== Blood plasma depleted of abundant proteins from adults hospitalized with COVID-19 [1-255 of 765] ==

Blood plasma was taken from adults hospitalized with COVID-19 who were enrolled in a randomized trial of a five-day course of estradiol cypionate by injection plus oral micronized progesterone, or placebo, on top of standard care. Samples come from the day of randomization and from the end of treatment or discharge. Before analysis the plasma was passed over a resin that removes fourteen of its most abundant proteins, including albumin, immunoglobulins, haptoglobin, fibrinogen, transferrin and apolipoprotein A-I. Those proteins are therefore under-represented compared with whole plasma.

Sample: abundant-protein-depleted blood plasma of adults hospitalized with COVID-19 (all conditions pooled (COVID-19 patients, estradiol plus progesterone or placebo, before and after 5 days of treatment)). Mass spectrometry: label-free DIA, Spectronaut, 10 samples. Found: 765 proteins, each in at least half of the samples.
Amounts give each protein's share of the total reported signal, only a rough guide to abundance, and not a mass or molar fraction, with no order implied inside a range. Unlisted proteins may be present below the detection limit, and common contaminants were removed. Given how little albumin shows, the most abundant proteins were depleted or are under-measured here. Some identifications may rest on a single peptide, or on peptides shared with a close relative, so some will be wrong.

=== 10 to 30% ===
SERPINA3 Alpha-1-antichymotrypsin

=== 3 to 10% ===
ALB Albumin
APOB Apolipoprotein B-100
C3 Complement C3
C4A Complement C4-A
CP Ceruloplasmin
HPX Hemopexin

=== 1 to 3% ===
A1BG Alpha-1B-glycoprotein
AMBP Protein AMBP
APCS Serum amyloid P-component
B4E1Z4 C3/C5 convertase
C1QB Complement C1q subcomponent subunit B
C4BPA C4b-binding protein alpha chain
C9 Complement component C9
CFH Complement factor H
CRP C-reactive protein
GC Gc-globulin
ITIH1 Inter-alpha-trypsin inhibitor heavy chain H1
ITIH2 Inter-alpha-trypsin inhibitor heavy chain H2
ITIH4 Inter-alpha-trypsin inhibitor heavy chain H4
KNG1 Kininogen-1
PLG Plasminogen
SERPINC1 Antithrombin-III
SERPIND1 Heparin cofactor 2
SERPING1 Plasma protease C1 inhibitor
VTN Vitronectin

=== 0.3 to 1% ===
AGT Angiotensinogen
AHSG Alpha-2-HS-glycoprotein
APOA1 Apolipoprotein A-I
APOE Apolipoprotein E
APOH Beta-2-glycoprotein 1
C1QA Complement C1q subcomponent subunit A
C1QC Complement C1q subcomponent subunit C
C1R Complement subcomponent C1r
C1S Complement C1s subcomponent
C4B Complement C4-B
C5 Complement C5
C6 Complement component C6
CFHR1 Complement factor H-related protein 1
CFI Complement factor I
CLU Clusterin
CPN2 Carboxypeptidase N subunit 2
F12 Coagulation factor XII
F2 Prothrombin
FN1 Fibronectin
GSN Gelsolin
HP Haptoglobin
HRG Histidine-rich glycoprotein
IGHA2 Immunoglobulin heavy constant alpha 2
IGHG1 Immunoglobulin heavy constant gamma 1
ITIH3 Inter-alpha-trypsin inhibitor heavy chain H3
KLKB1 Plasma kallikrein
LGALS3BP Galectin-3-binding protein
PON1 Serum paraoxonase/arylesterase 1
PROS1 Vitamin K-dependent protein S
SERPINA1 Alpha-1-antitrypsin
SERPINA6 Corticosteroid-binding globulin
SERPINF2 Alpha-2-antiplasmin

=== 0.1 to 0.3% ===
A2M Alpha-2-macroglobulin
AFM Afamin
APOD Apolipoprotein D
ATRN Attractin
C7 Complement component C7
C8A Complement component C8 alpha chain
C8B Complement component C8 beta chain
C8G Complement component C8 gamma chain
CPB2 Carboxypeptidase B2
CPN1 Carboxypeptidase N catalytic chain
F10 Coagulation factor X
FCN3 Ficolin-3
HABP2 Factor VII-activating protease
IGHA1 Immunoglobulin heavy constant alpha 1
IGHG2 Immunoglobulin heavy constant gamma 2
IGHM Immunoglobulin heavy constant mu
IGKC Immunoglobulin kappa constant
IGLC2 Immunoglobulin lambda constant 2
LBP Lipopolysaccharide-binding protein
LPA Apolipoprotein(a)
PGLYRP2 N-acetylmuramoyl-L-alanine amidase
PPBP Platelet basic protein
RBP4 Retinol-binding protein 4
SERPINA4 Kallistatin
SERPINA7 Thyroxine-binding globulin
SERPINF1 Pigment epithelium-derived factor
TF Serotransferrin
THBS1 Thrombospondin-1
VWF von Willebrand factor

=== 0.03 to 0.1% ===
A0A0D9SEN1 Prolyl endopeptidase FAP
ACTG1 Actin, cytoplasmic 2
APOA2 Apolipoprotein A-II
APOM Apolipoprotein M
AZGP1 Zinc-alpha-2-glycoprotein
BCHE Cholinesterase
BTD Biotinidase
C1RL Complement C1r subcomponent-like protein
C2 Complement C2
C4BPB C4b-binding protein beta chain
CD14 Monocyte differentiation antigen CD14
CFHR2 Complement factor H-related protein 2
CFHR4 Complement factor H-related protein 4
CFP Properdin
CLEC3B Tetranectin
CNDP1 Beta-Ala-His dipeptidase
F5 Coagulation factor V
F9 Coagulation factor IX
FBLN1 Fibulin-1
FGA Fibrinogen alpha chain
GPLD1 Phosphatidylinositol-glycan-specific phospholipase D
IGFALS Insulin-like growth factor-binding protein complex acid labile subunit
IGHG3 Immunoglobulin heavy constant gamma 3
IGKV2D-29 Immunoglobulin kappa variable 2D-29
IGKV3-20 Immunoglobulin kappa variable 3-20
IGLL5 Immunoglobulin lambda-like polypeptide 5
LRG1 Leucine-rich alpha-2-glycoprotein
MASP1 Mannan-binding lectin serine protease 1
MST1 Hepatocyte growth factor-like protein
ORM2 Alpha-1-acid glycoprotein 2
PRG4 Proteoglycan 4
PZP Pregnancy zone protein
SAA4 Serum amyloid A-4 protein
SELENOP Selenoprotein P
SERPINA10 Protein Z-dependent protease inhibitor
SIAE Sialate O-acetylesterase
TGFBI Transforming growth factor-beta-induced protein ig-h3
TTR Transthyretin

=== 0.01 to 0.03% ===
A0A087X1J7 Glutathione peroxidase
A0A0J9YY99 Ig-like domain-containing protein
ADIPOQ Adiponectin
APMAP Adipocyte plasma membrane-associated protein
APOA4 Apolipoprotein A-IV
APOL1 Apolipoprotein L1
CA1 Carbonic anhydrase
CD5L CD5 antigen-like
CFD Adipsin
CFHR5 Complement factor H-related protein 5
CTSG Cathepsin G
ECM1 Extracellular matrix protein 1
F11 Coagulation factor XI
F13B Coagulation factor XIII B chain
FCGBP IgGFc-binding protein
FCN2 Ficolin-2
GGH Gamma-glutamyl hydrolase
H2AZ1 Histone H2A
H4C1 Histone H4
HGFAC Hepatocyte growth factor activator serine protease
HPR Haptoglobin-related protein
IGFBP3 Insulin-like growth factor-binding protein 3
IGHG4 Immunoglobulin heavy constant gamma 4
IGHV3-7 Immunoglobulin heavy variable 3-7
IGHV3-72 Immunoglobulin heavy variable 3-72
IGHV4-34 Immunoglobulin heavy variable 4-34
IGKV1-5 Immunoglobulin kappa variable 1-5
IGKV3D-11 Immunoglobulin kappa variable 3D-11
LCP1 Plastin-2
LUM Lumican
LYZ Lysozyme C
MAN1A1 Mannosyl-oligosaccharide 1,2-alpha-mannosidase IA
MASP2 Mannan-binding lectin serine protease 2
MMP9 Matrix metalloproteinase-9
ORM1 Alpha-1-acid glycoprotein 1
PCYOX1 Prenylcysteine oxidase 1
PF4 Platelet factor 4
PF4V1 Platelet factor 4 variant
PLTP Phospholipid transfer protein
PROC Vitamin K-dependent protein C
PROZ Vitamin K-dependent protein Z
QSOX1 Sulfhydryl oxidase 1
SAA1 Serum amyloid A-1 protein
SELL L-selectin
SERPINA5 Plasma serine protease inhibitor
SHBG Sex hormone-binding globulin
TFRC Transferrin receptor protein 1
TIMP1 Metalloproteinase inhibitor 1

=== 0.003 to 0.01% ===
A0A0G2JRQ6 Ig-like domain-containing protein
ABHD15 Protein ABHD15
ADAMTS13 A disintegrin and metalloproteinase with thrombospondin motifs 13
ALDOA Fructose-bisphosphate aldolase
ANG Angiogenin
ANPEP Aminopeptidase N
ANXA1 Annexin A1
APOC1 Apolipoprotein C-I
APOC3 Apolipoprotein C-III
APOC4-APOC2 Apolipoprotein C-II
ASPSCR1 Tether-containing UBX domain for GLUT4
AZU1 Azurocidin
B2M Beta-2-microglobulin
CA2 Carbonic anhydrase 2
CAMP Antibacterial peptide FALL-39
CAT Catalase
CD163 Scavenger receptor cysteine-rich type 1 protein M130
CDH5 Cadherin-5
CHL1 Neural cell adhesion molecule L1-like protein
COG4 Component of oligomeric Golgi complex 4
COLEC10 Collectin-10
COMP Cartilage oligomeric matrix protein
CRISP3 Cysteine-rich secretory protein 3
CRTAC1 Cartilage acidic protein 1
CST3 Cystatin-C
CTBS Di-N-acetylchitobiase
CTSD Cathepsin D
DBH Dopamine beta-hydroxylase
DEFA1 Neutrophil defensin 1
DPP4 Dipeptidyl peptidase 4
EFEMP1 EGF-containing fibulin-like extracellular matrix protein 1
F13A1 Coagulation factor XIII A chain
FCGR3A Low affinity immunoglobulin gamma Fc region receptor III-A
FETUB Fetuin-B
FGB Fibrinogen beta chain
GP5 Platelet glycoprotein V
H0YJW9 Uncharacterized protein
H2BC12 Histone H2B type 1-K
H3-3B Histone H3
HSP90AA1 Heat shock protein HSP 90-alpha
HSP90B1 Endoplasmin
IGHV3-74 Immunoglobulin heavy variable 3-74
IGHV6-1 Immunoglobulin heavy variable 6-1
IGKV2D-24 Probable non-functional immunoglobulin kappa variable 2D-24
IGKV3D-20 Immunoglobulin kappa variable 3D-20
IGKV4-1 Immunoglobulin kappa variable 4-1
IGLV7-46 Immunoglobulin lambda variable 7-46
IGLV8-61 Immunoglobulin lambda variable 8-61
IL1RAP Interleukin-1 receptor accessory protein
IL6ST Interleukin-6 receptor subunit beta
JCHAIN Immunoglobulin J chain
LAMP2 Lysosome-associated membrane glycoprotein 2
LCAT Phosphatidylcholine-sterol acyltransferase
LDHA L-lactate dehydrogenase A chain
LDHB L-lactate dehydrogenase
LILRA3 Leukocyte immunoglobulin-like receptor subfamily A member 3
LTF Lactotransferrin
LYVE1 Lymphatic vessel endothelial hyaluronic acid receptor 1
MAN2A1 Alpha-mannosidase 2
MBL2 Mannose-binding protein C
NCAM1 Neural cell adhesion molecule 1
NID1 Nidogen-1
OAF Out at first protein homolog
OLFM1 Noelin
PEPD Xaa-Pro dipeptidase
PLXDC2 Plexin domain-containing protein 2
PRDX2 Peroxiredoxin-2
PRG2 Bone marrow proteoglycan
PSMA1 Proteasome subunit alpha type-1
PSMA4 Proteasome subunit alpha type
PTGDS Prostaglandin-H2 D-isomerase
RAB7A Ras-related protein Rab-7a
SOD2 Superoxide dismutase
SPP2 Secreted phosphoprotein 24
THBS4 Thrombospondin-4
TK2 Thymidine kinase 2, mitochondrial
TKT Transketolase
TNC Tenascin
TNXB Tenascin-X
UGP2 UTP--glucose-1-phosphate uridylyltransferase
VCAM1 Vascular cell adhesion protein 1
VCL Vinculin

The top of the list is dominated by acute-phase and complement proteins such as alpha-1-antichymotrypsin, complement C3 and C4, hemopexin and ceruloplasmin. C-reactive protein ranks among the more abundant proteins, which fits systemic inflammation in hospitalized COVID-19 patients. Albumin, haptoglobin and apolipoprotein A-I are still detected as residue left after depletion. Albumin remains the third most intense protein, so its removal was far from complete.